Title: Neurospora crassa FACT complex subunit ctc-2 (ctc-2)

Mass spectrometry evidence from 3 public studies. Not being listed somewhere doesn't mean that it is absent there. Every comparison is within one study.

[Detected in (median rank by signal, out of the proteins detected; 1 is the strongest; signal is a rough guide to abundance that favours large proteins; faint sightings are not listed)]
  mycelium [no. 320 of 3600 (1 study)]
  conidia [no. 320 of 3600 (1 study)]
  cultured cells [no. 1300 of 3200 (2 studies, 990 to 1600)]